# Bacteroides thetaiotaomicron TsaD domain-containing protein (BT_2007)

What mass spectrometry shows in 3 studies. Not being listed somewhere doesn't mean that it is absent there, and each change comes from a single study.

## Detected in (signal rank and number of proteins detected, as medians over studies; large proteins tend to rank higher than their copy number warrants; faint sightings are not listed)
cultured cells (Bacteroides thetaiotaomicron with Agathobacter rectalis); no. 1000 of 2000 (1 study)
cultured cells; no. 1000 of 2000 (3 studies, 590 to 1400)

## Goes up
whole cells of Bacteroides thetaiotaomicron VPI-5482; rokA deletion in ppGpp0 background vs ppGpp0 alone: 1.6× (n=6)

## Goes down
Bacteroides thetaiotaomicron VPI-5482 cultures in minimal medium; egg-white protein vs glucose as sole carbon source: 2.5× (n=3)
Bacteroides thetaiotaomicron VPI-5482 cultures in minimal medium; soy protein vs glucose as sole carbon source: 2.9× (n=3)